**Drosophila melanogaster Cpr47Eb – Cuticular protein 47Eb**

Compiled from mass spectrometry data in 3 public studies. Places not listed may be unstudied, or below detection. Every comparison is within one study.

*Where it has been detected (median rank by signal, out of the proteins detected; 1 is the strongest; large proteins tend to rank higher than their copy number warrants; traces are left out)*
- larva: no. 1000 of 5100 (2 studies, 1000 to 1100)
- prepupa: no. 2200 of 6900 (1 study)

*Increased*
- whole third instar Drosophila melanogaster larvae; POLγ exonuclease-deficient mtDNA mutator vs tamas wild-type control: 5.6x (n=4)

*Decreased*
- whole third instar Drosophila melanogaster larvae; heterozygous atg2 mutation vs mtDNA mutator alone: 1.9x (n=4)

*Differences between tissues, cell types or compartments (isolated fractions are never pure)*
- Drosophila melanogaster; jump muscle vs flight muscle: 1.6x lower (n=2)